Arabidopsis thaliana At5g24840, tRNA (guanine-N(7)-)-methyltransferase

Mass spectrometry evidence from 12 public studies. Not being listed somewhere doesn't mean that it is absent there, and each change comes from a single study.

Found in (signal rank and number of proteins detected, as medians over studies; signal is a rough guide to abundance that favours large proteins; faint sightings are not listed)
- root [no. 2800 of 5700 (4 studies, 1500 to 3600)]
- seedling [no. 2900 of 6100 (3 studies, 2400 to 3600)]
- whole plant [no. 3700 of 7700 (2 studies, 3300 to 4200)]
- cell suspension culture [no. 3300 of 4800 (1 study)]

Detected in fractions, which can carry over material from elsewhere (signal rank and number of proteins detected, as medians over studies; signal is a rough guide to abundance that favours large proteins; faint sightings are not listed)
- cell suspension culture, soluble fraction [no. 1300 of 6000 (1 study)]

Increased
- phosphate vs phosphate-starved, in Arabidopsis thaliana suspension cell cultures: 2× (n=4)

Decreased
- nitrogen starvation vs control with nitrogen, in atg5 knockout, in Arabidopsis thaliana plants: 1.7× (n=4)
- nitrogen starvation vs control with nitrogen, in atg7 knockout, in Arabidopsis thaliana plants: 1.8× (n=4)